# Zan, Zonadhesin in Mus musculus [O88799]

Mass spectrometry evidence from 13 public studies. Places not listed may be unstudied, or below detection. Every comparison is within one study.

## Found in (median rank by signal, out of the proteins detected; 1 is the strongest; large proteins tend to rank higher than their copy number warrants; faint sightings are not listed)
- sperm — rank 700 of 4200 (3 studies, 60 to 2100)
- cortical GFP-negative cells — rank 1500 of 4700 (1 study)
- testis — rank 1700 of 5500 (4 studies, 700 to 2300)
- round spermatids — rank 2500 of 6100 (2 studies, 2100 to 2900)

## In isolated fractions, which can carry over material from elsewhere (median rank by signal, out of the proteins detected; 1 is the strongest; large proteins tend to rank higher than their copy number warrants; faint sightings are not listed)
- dermal microvascular endothelial cells, extracellular vesicles — rank 970 of 3300 (1 study)

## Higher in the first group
- round spermatids vs late diplotene spermatocytes — sorted male germ cells from mouse testis — 7.5x (n=3)
- early diplotene vs late pachytene spermatocytes — sorted male germ cells from mouse testis — 1.5x (n=3)

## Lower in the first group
- Tmem232 knockout vs wild type — sperm from the cauda epididymis of 8-week-old male mice — 3.3x (n=3)
- Mov10l1 conditional knockout vs littermate control — testes of adult mice — 12x (n=5)
- NHWD870 (4 mg/kg, 3 weeks) vs untreated — testis of six-week-old male C57 mice — 1.6x (n=3)